== BP1887 – Exported protein in Bordetella pertussis [Q7VXB3] ==

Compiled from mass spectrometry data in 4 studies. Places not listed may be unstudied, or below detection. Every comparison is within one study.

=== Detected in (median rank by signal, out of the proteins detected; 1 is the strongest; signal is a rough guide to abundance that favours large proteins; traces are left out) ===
- cultured cells  no. 300 of 1500 (4 studies, 97 to 530)

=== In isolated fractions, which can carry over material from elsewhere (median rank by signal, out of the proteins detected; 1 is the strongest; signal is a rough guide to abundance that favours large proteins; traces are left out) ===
- cultured cells, culture medium  no. 35 of 710 (1 study)

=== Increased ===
- Bordetella pertussis Tohama I cultured in Steiner-Scholte medium | hfq deletion vs wild type, both in iron-replete medium | 1.9× (n=4)